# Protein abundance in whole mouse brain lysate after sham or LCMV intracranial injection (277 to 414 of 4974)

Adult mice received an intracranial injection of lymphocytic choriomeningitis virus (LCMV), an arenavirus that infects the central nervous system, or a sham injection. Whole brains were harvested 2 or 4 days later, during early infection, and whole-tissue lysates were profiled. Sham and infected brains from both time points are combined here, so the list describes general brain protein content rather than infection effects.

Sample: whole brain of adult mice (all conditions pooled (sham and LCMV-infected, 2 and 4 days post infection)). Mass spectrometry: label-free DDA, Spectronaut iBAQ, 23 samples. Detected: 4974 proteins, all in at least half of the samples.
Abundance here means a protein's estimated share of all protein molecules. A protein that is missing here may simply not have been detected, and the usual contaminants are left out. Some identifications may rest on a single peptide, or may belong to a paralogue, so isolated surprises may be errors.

{"rank": 277, "gene": "Septin11", "accession": "A0A0J9YUL3", "protein": "Septin", "abundance (ppm)": 610}
{"rank": 278, "gene": "Sv2a", "accession": "Q9JIS5", "protein": "Synaptic vesicle glycoprotein 2A", "abundance (ppm)": 600}
{"rank": 279, "gene": "Aldh5a1", "accession": "Q8BWF0", "protein": "Succinate-semialdehyde dehydrogenase, mitochondrial", "abundance (ppm)": 600}
{"rank": 280, "gene": "Iqcf3", "accession": "A0A571BEE9", "protein": "IQ motif-containing F2", "abundance (ppm)": 600}
{"rank": 281, "gene": "Sdha", "accession": "Q8K2B3", "protein": "Succinate dehydrogenase [ubiquinone] flavoprotein subunit, mitochondrial", "abundance (ppm)": 600}
{"rank": 282, "gene": "Cltb", "accession": "Q6IRU5", "protein": "Clathrin light chain B", "abundance (ppm)": 590}
{"rank": 283, "gene": "Ahcyl2", "accession": "F8WGT1", "protein": "Putative adenosylhomocysteinase 3", "abundance (ppm)": 590}
{"rank": 284, "gene": "H1-5", "accession": "P43276", "protein": "Histone H1.5", "abundance (ppm)": 590}
{"rank": 285, "gene": "Bdh1", "accession": "Q80XN0", "protein": "D-beta-hydroxybutyrate dehydrogenase, mitochondrial", "abundance (ppm)": 590}
{"rank": 286, "gene": "Ndufa10", "accession": "Q99LC3", "protein": "NADH dehydrogenase [ubiquinone] 1 alpha subcomplex subunit 10, mitochondrial", "abundance (ppm)": 590}
{"rank": 287, "gene": "Phb2", "accession": "O35129", "protein": "Prohibitin-2", "abundance (ppm)": 580}
{"rank": 288, "gene": "Cadm4", "accession": "Q8R464", "protein": "Cell adhesion molecule 4", "abundance (ppm)": 580}
{"rank": 289, "gene": "Immt", "accession": "Q8CAQ8", "protein": "MICOS complex subunit Mic60", "abundance (ppm)": 570}
{"rank": 290, "gene": "Nptn", "accession": "P97300", "protein": "Neuroplastin", "abundance (ppm)": 570}
{"rank": 291, "gene": "Apoo", "accession": "Q9DCZ4", "protein": "MICOS complex subunit Mic26", "abundance (ppm)": 570}
{"rank": 292, "gene": "Pdxk", "accession": "Q8K183", "protein": "Pyridoxal kinase", "abundance (ppm)": 570}
{"rank": 293, "gene": "Septin5", "accession": "Q9Z2Q6", "protein": "Septin-5", "abundance (ppm)": 570}
{"rank": 294, "gene": "Rab3c", "accession": "P62823", "protein": "Ras-related protein Rab-3C", "abundance (ppm)": 570}
{"rank": 295, "gene": "Arpc5l", "accession": "Q9D898", "protein": "Actin-related protein 2/3 complex subunit 5-like protein", "abundance (ppm)": 570}
{"rank": 296, "gene": "Scrn1", "accession": "Q9CZC8", "protein": "Secernin-1", "abundance (ppm)": 560}
{"rank": 297, "gene": "Prdx3", "accession": "P20108", "protein": "Thioredoxin-dependent peroxide reductase, mitochondrial", "abundance (ppm)": 560}
{"rank": 298, "gene": "Kgd4", "accession": "Q9CQX8", "protein": "Alpha-ketoglutarate dehydrogenase component 4", "abundance (ppm)": 560}
{"rank": 299, "gene": "Pafah1b2", "accession": "Q61206", "protein": "Platelet-activating factor acetylhydrolase IB subunit alpha2", "abundance (ppm)": 560}
{"rank": 300, "gene": "Rab5c", "accession": "P35278", "protein": "Ras-related protein Rab-5C", "abundance (ppm)": 560}
{"rank": 301, "gene": "Cct3", "accession": "P80318", "protein": "T-complex protein 1 subunit gamma", "abundance (ppm)": 560}
{"rank": 302, "gene": "Rala", "accession": "P63321", "protein": "Ras-related protein Ral-A", "abundance (ppm)": 560}
{"rank": 303, "gene": "Cdc42", "accession": "P60766", "protein": "Cell division control protein 42 homolog", "abundance (ppm)": 560}
{"rank": 304, "gene": "Actr3", "accession": "Q99JY9", "protein": "Actin-related protein 3", "abundance (ppm)": 550}
{"rank": 305, "gene": "Ndufa6", "accession": "Q9CQZ5", "protein": "NADH dehydrogenase [ubiquinone] 1 alpha subcomplex subunit 6", "abundance (ppm)": 550}
{"rank": 306, "gene": "Eif3m", "accession": "Q99JX4", "protein": "Eukaryotic translation initiation factor 3 subunit M", "abundance (ppm)": 550}
{"rank": 307, "gene": "Dlst", "accession": "Q9D2G2", "protein": "Dihydrolipoyllysine-residue succinyltransferase component of 2-oxoglutarate dehydrogenase complex, mitochondrial", "abundance (ppm)": 550}
{"rank": 308, "gene": "Ndufa1", "accession": "O35683", "protein": "NADH dehydrogenase [ubiquinone] 1 alpha subcomplex subunit 1", "abundance (ppm)": 550}
{"rank": 309, "gene": "Cend1", "accession": "Q9JKC6", "protein": "Cell cycle exit and neuronal differentiation protein 1", "abundance (ppm)": 550}
{"rank": 310, "gene": "Ddah1", "accession": "Q9CWS0", "protein": "N(G),N(G)-dimethylarginine dimethylaminohydrolase 1", "abundance (ppm)": 550}
{"rank": 311, "gene": "Anxa5", "accession": "P48036", "protein": "Annexin A5", "abundance (ppm)": 550}
{"rank": 312, "gene": "Gap43", "accession": "P06837", "protein": "Neuromodulin", "abundance (ppm)": 540}
{"rank": 313, "gene": "Phb1", "accession": "P67778", "protein": "Prohibitin 1", "abundance (ppm)": 540}
{"rank": 314, "gene": "Stip1", "accession": "Q60864", "protein": "Stress-induced-phosphoprotein 1", "abundance (ppm)": 540}
{"rank": 315, "gene": "Igsf8", "accession": "G3UYZ1", "protein": "Immunoglobulin superfamily member 8", "abundance (ppm)": 530}
{"rank": 316, "gene": "Add1", "accession": "Q9QYC0", "protein": "Alpha-adducin", "abundance (ppm)": 530}
{"rank": 317, "gene": "Vapa", "accession": "Q9WV55", "protein": "Vesicle-associated membrane protein-associated protein A", "abundance (ppm)": 530}
{"rank": 318, "gene": "Rps3", "accession": "P62908", "protein": "Small ribosomal subunit protein uS3", "abundance (ppm)": 530}
{"rank": 319, "gene": "Atp6v1d", "accession": "P57746", "protein": "V-type proton ATPase subunit D", "abundance (ppm)": 530}
{"rank": 320, "gene": "Vim", "accession": "P20152", "protein": "Vimentin", "abundance (ppm)": 520}
{"rank": 321, "gene": "Phgdh", "accession": "Q61753", "protein": "D-3-phosphoglycerate dehydrogenase", "abundance (ppm)": 520}
{"rank": 322, "gene": "Hspa12a", "accession": "Q8K0U4", "protein": "Heat shock 70 kDa protein 12A", "abundance (ppm)": 520}
{"rank": 323, "gene": "Lasp1", "accession": "Q61792", "protein": "LIM and SH3 domain protein 1", "abundance (ppm)": 520}
{"rank": 324, "gene": "Oxct1", "accession": "Q9D0K2", "protein": "Succinyl-CoA:3-ketoacid coenzyme A transferase 1, mitochondrial", "abundance (ppm)": 520}
{"rank": 325, "gene": "Rab2b", "accession": "P59279", "protein": "Ras-related protein Rab-2B", "abundance (ppm)": 520}
{"rank": 326, "gene": "Ppp1cc", "accession": "P63087", "protein": "Serine/threonine-protein phosphatase PP1-gamma catalytic subunit", "abundance (ppm)": 520}
{"rank": 327, "gene": "Cyrib", "accession": "Q921M7", "protein": "CYFIP-related Rac1 interactor B", "abundance (ppm)": 520}
{"rank": 328, "gene": "Tpm1", "accession": "Q8BP43", "protein": "Tropomyosin alpha-1 chain", "abundance (ppm)": 510}
{"rank": 329, "gene": "Cd81", "accession": "P35762", "protein": "CD81 antigen", "abundance (ppm)": 510}
{"rank": 330, "gene": "Hnrnpu", "accession": "Q8VEK3", "protein": "Heterogeneous nuclear ribonucleoprotein U", "abundance (ppm)": 510}
{"rank": 331, "gene": "Pcmt1", "accession": "E0CYV0", "protein": "Protein-L-isoaspartate O-methyltransferase", "abundance (ppm)": 500}
{"rank": 332, "gene": "Hprt1", "accession": "P00493", "protein": "Hypoxanthine-guanine phosphoribosyltransferase", "abundance (ppm)": 500}
{"rank": 333, "gene": "Rab10", "accession": "P61027", "protein": "Ras-related protein Rab-10", "abundance (ppm)": 500}
{"rank": 334, "gene": "Gpm6b", "accession": "A2AEG3", "protein": "Neuronal membrane glycoprotein M6-b", "abundance (ppm)": 500}
{"rank": 335, "gene": "Bin1", "accession": "O08539", "protein": "Myc box-dependent-interacting protein 1", "abundance (ppm)": 500}
{"rank": 336, "gene": "Slc3a2", "accession": "P10852", "protein": "Amino acid transporter heavy chain SLC3A2", "abundance (ppm)": 500}
{"rank": 337, "gene": "Eef2", "accession": "P58252", "protein": "Elongation factor 2", "abundance (ppm)": 500}
{"rank": 338, "gene": "Slc12a5", "accession": "Q91V14", "protein": "Solute carrier family 12 member 5", "abundance (ppm)": 500}
{"rank": 339, "gene": "Pgrmc1", "accession": "O55022", "protein": "Membrane-associated progesterone receptor component 1", "abundance (ppm)": 500}
{"rank": 340, "gene": "Rpl26", "accession": "P61255", "protein": "Large ribosomal subunit protein uL24", "abundance (ppm)": 500}
{"rank": 341, "gene": "Dpysl5", "accession": "Q9EQF6", "protein": "Dihydropyrimidinase-related protein 5", "abundance (ppm)": 490}
{"rank": 342, "gene": "Capza2", "accession": "P47754", "protein": "F-actin-capping protein subunit alpha-2", "abundance (ppm)": 490}
{"rank": 343, "gene": "Ndufs6", "accession": "P52503", "protein": "NADH dehydrogenase [ubiquinone] iron-sulfur protein 6, mitochondrial", "abundance (ppm)": 490}
{"rank": 344, "gene": "Eif4a2", "accession": "P10630", "protein": "Eukaryotic initiation factor 4A-II", "abundance (ppm)": 490}
{"rank": 345, "gene": "Hnrnpd", "accession": "Q60668", "protein": "Heterogeneous nuclear ribonucleoprotein D0", "abundance (ppm)": 490}
{"rank": 346, "gene": "Nipsnap1", "accession": "O55125", "protein": "Protein NipSnap homolog 1", "abundance (ppm)": 490}
{"rank": 347, "gene": "Rps8", "accession": "P62242", "protein": "Small ribosomal subunit protein eS8", "abundance (ppm)": 480}
{"rank": 348, "gene": "Gpd2", "accession": "Q64521", "protein": "Glycerol-3-phosphate dehydrogenase, mitochondrial", "abundance (ppm)": 480}
{"rank": 349, "gene": "Rpl27a", "accession": "P14115", "protein": "Large ribosomal subunit protein uL15", "abundance (ppm)": 470}
{"rank": 350, "gene": "Rpsa", "accession": "P14206", "protein": "Small ribosomal subunit protein uS2", "abundance (ppm)": 470}
{"rank": 351, "gene": "Impa1", "accession": "Q924B0", "protein": "Inositol-1-monophosphatase", "abundance (ppm)": 470}
{"rank": 352, "gene": "Mtch2", "accession": "Q791V5", "protein": "Mitochondrial carrier homolog 2", "abundance (ppm)": 470}
{"rank": 353, "gene": "Crym", "accession": "O54983", "protein": "Ketimine reductase mu-crystallin", "abundance (ppm)": 470}
{"rank": 354, "gene": "Tnr", "accession": "Q8BYI9", "protein": "Tenascin-R", "abundance (ppm)": 470}
{"rank": 355, "gene": "Slc4a4", "accession": "O88343", "protein": "Electrogenic sodium bicarbonate cotransporter 1", "abundance (ppm)": 470}
{"rank": 356, "gene": "Ndufs7", "accession": "Q9DC70", "protein": "NADH dehydrogenase [ubiquinone] iron-sulfur protein 7, mitochondrial", "abundance (ppm)": 470}
{"rank": 357, "gene": "Rps9", "accession": "Q6ZWN5", "protein": "Small ribosomal subunit protein uS4", "abundance (ppm)": 470}
{"rank": 358, "gene": "Aldh2", "accession": "P47738", "protein": "Aldehyde dehydrogenase, mitochondrial", "abundance (ppm)": 460}
{"rank": 359, "gene": "Otub1", "accession": "Q7TQI3", "protein": "Ubiquitin thioesterase OTUB1", "abundance (ppm)": 460}
{"rank": 360, "gene": "Wdr1", "accession": "O88342", "protein": "WD repeat-containing protein 1", "abundance (ppm)": 460}
{"rank": 361, "gene": "Rps15a", "accession": "P62245", "protein": "Small ribosomal subunit protein uS8", "abundance (ppm)": 460}
{"rank": 362, "gene": "Nme2", "accession": "Q01768", "protein": "Nucleoside diphosphate kinase B", "abundance (ppm)": 460}
{"rank": 363, "gene": "Arpc4", "accession": "P59999", "protein": "Actin-related protein 2/3 complex subunit 4", "abundance (ppm)": 460}
{"rank": 364, "gene": "Rps21", "accession": "Q9CQR2", "protein": "Small ribosomal subunit protein eS21", "abundance (ppm)": 460}
{"rank": 365, "gene": "Acot13", "accession": "Q9CQR4", "protein": "Acyl-coenzyme A thioesterase 13", "abundance (ppm)": 460}
{"rank": 366, "gene": "Rpl14", "accession": "Q9CR57", "protein": "Large ribosomal subunit protein eL14", "abundance (ppm)": 460}
{"rank": 367, "gene": "Dctn2", "accession": "Q99KJ8", "protein": "Dynactin subunit 2", "abundance (ppm)": 450}
{"rank": 368, "gene": "Dstn", "accession": "Q9R0P5", "protein": "Destrin", "abundance (ppm)": 450}
{"rank": 369, "gene": "Mapre3", "accession": "Q6PER3", "protein": "Microtubule-associated protein RP/EB family member 3", "abundance (ppm)": 450}
{"rank": 370, "gene": "Ndufs8", "accession": "Q8K3J1", "protein": "NADH dehydrogenase [ubiquinone] iron-sulfur protein 8, mitochondrial", "abundance (ppm)": 450}
{"rank": 371, "gene": "Pgm1", "accession": "Q9D0F9", "protein": "Phosphoglucomutase-1", "abundance (ppm)": 450}
{"rank": 372, "gene": "Scamp5", "accession": "Q9JKD3", "protein": "Secretory carrier-associated membrane protein 5", "abundance (ppm)": 450}
{"rank": 373, "gene": "Cyb5b", "accession": "Q9CQX2", "protein": "Cytochrome b5 type B", "abundance (ppm)": 440}
{"rank": 374, "gene": "Ndufb3", "accession": "Q9CQZ6", "protein": "NADH dehydrogenase [ubiquinone] 1 beta subcomplex subunit 3", "abundance (ppm)": 440}
{"rank": 375, "gene": "Nfasc", "accession": "E9PW06", "protein": "Neurofascin", "abundance (ppm)": 440}
{"rank": 376, "gene": "Cmpk1", "accession": "Q9DBP5", "protein": "UMP-CMP kinase", "abundance (ppm)": 440}
{"rank": 377, "gene": "Asrgl1", "accession": "Q8C0M9", "protein": "Isoaspartyl peptidase/L-asparaginase", "abundance (ppm)": 440}
{"rank": 378, "gene": "Anxa6", "accession": "P14824", "protein": "Annexin A6", "abundance (ppm)": 440}
{"rank": 379, "gene": "Hadhb", "accession": "Q99JY0", "protein": "Trifunctional enzyme subunit beta, mitochondrial", "abundance (ppm)": 440}
{"rank": 380, "gene": "Ddt", "accession": "O35215", "protein": "D-dopachrome decarboxylase", "abundance (ppm)": 440}
{"rank": 381, "gene": "Eif5a", "accession": "P63242", "protein": "Eukaryotic translation initiation factor 5A-1", "abundance (ppm)": 440}
{"rank": 382, "gene": "Fscn1", "accession": "Q61553", "protein": "Fascin", "abundance (ppm)": 440}
{"rank": 383, "gene": "Rpl38", "accession": "Q9JJI8", "protein": "Large ribosomal subunit protein eL38", "abundance (ppm)": 440}
{"rank": 384, "gene": "Psat1", "accession": "Q99K85", "protein": "Phosphoserine aminotransferase", "abundance (ppm)": 430}
{"rank": 385, "gene": "Phyhipl", "accession": "Q8BGT8", "protein": "Phytanoyl-CoA hydroxylase-interacting protein-like", "abundance (ppm)": 430}
{"rank": 386, "gene": "Map2", "accession": "A0A668KLC6", "protein": "Microtubule-associated protein", "abundance (ppm)": 430}
{"rank": 387, "gene": "Rpl12", "accession": "P35979", "protein": "Large ribosomal subunit protein uL11", "abundance (ppm)": 430}
{"rank": 388, "gene": "Atp2a2", "accession": "O55143", "protein": "Sarcoplasmic/endoplasmic reticulum calcium ATPase 2", "abundance (ppm)": 430}
{"rank": 389, "gene": "Gnai1", "accession": "B2RSH2", "protein": "Guanine nucleotide-binding protein G(i) subunit alpha-1", "abundance (ppm)": 430}
{"rank": 390, "gene": "Rab2a", "accession": "P53994", "protein": "Ras-related protein Rab-2A", "abundance (ppm)": 430}
{"rank": 391, "gene": "Atp6v1c1", "accession": "Q9Z1G3", "protein": "V-type proton ATPase subunit C 1", "abundance (ppm)": 430}
{"rank": 392, "gene": "Rpl30", "accession": "P62889", "protein": "Large ribosomal subunit protein eL30", "abundance (ppm)": 430}
{"rank": 393, "gene": "Mtnd1", "accession": "P03888", "protein": "NADH-ubiquinone oxidoreductase chain 1", "abundance (ppm)": 430}
{"rank": 394, "gene": "Arpc3", "accession": "Q9JM76", "protein": "Actin-related protein 2/3 complex subunit 3", "abundance (ppm)": 420}
{"rank": 395, "gene": "Ndufa3", "accession": "Q9CQ91", "protein": "NADH dehydrogenase [ubiquinone] 1 alpha subcomplex subunit 3", "abundance (ppm)": 420}
{"rank": 396, "gene": "Mpc2", "accession": "Q9D023", "protein": "Mitochondrial pyruvate carrier 2", "abundance (ppm)": 420}
{"rank": 397, "gene": "Cyb5r1", "accession": "Q9DB73", "protein": "NADH-cytochrome b5 reductase 1", "abundance (ppm)": 420}
{"rank": 398, "gene": "Rack1", "accession": "P68040", "protein": "Small ribosomal subunit protein RACK1", "abundance (ppm)": 420}
{"rank": 399, "gene": "Apoe", "accession": "P08226", "protein": "Apolipoprotein E", "abundance (ppm)": 420}
{"rank": 400, "gene": "Sfxn5", "accession": "Q925N0", "protein": "Sideroflexin-5", "abundance (ppm)": 420}
{"rank": 401, "gene": "Rps10", "accession": "P63325", "protein": "Small ribosomal subunit protein eS10", "abundance (ppm)": 420}
{"rank": 402, "gene": "Hspa4l", "accession": "P48722", "protein": "Heat shock 70 kDa protein 4L", "abundance (ppm)": 420}
{"rank": 403, "gene": "Cplx1", "accession": "P63040", "protein": "Complexin-1", "abundance (ppm)": 420}
{"rank": 404, "gene": "Hspa4", "accession": "Q3U2G2", "protein": "Heat shock 70 kDa protein 4", "abundance (ppm)": 420}
{"rank": 405, "gene": "Mapk1", "accession": "P63085", "protein": "Mitogen-activated protein kinase 1", "abundance (ppm)": 410}
{"rank": 406, "gene": "Akr1a1", "accession": "Q9JII6", "protein": "Aldo-keto reductase family 1 member A1", "abundance (ppm)": 410}
{"rank": 407, "gene": "Gda", "accession": "Q9R111", "protein": "Guanine deaminase", "abundance (ppm)": 410}
{"rank": 408, "gene": "Atp5mj", "accession": "P56379", "protein": "ATP synthase F(0) complex subunit j, mitochondrial", "abundance (ppm)": 410}
{"rank": 409, "gene": "Sh3bgrl3", "accession": "Q91VW3", "protein": "SH3 domain-binding glutamic acid-rich-like protein 3", "abundance (ppm)": 410}
{"rank": 410, "gene": "Gsta4", "accession": "P24472", "protein": "Glutathione S-transferase A4", "abundance (ppm)": 410}
{"rank": 411, "gene": "Skp1", "accession": "Q9WTX5", "protein": "S-phase kinase-associated protein 1", "abundance (ppm)": 400}
{"rank": 412, "gene": "Uqcrh", "accession": "P99028", "protein": "Cytochrome b-c1 complex subunit 6, mitochondrial", "abundance (ppm)": 400}
{"rank": 413, "gene": "Rpl36", "accession": "P47964", "protein": "Large ribosomal subunit protein eL36", "abundance (ppm)": 400}
{"rank": 414, "gene": "Cnrip1", "accession": "Q5M8N0", "protein": "CB1 cannabinoid receptor-interacting protein 1", "abundance (ppm)": 400}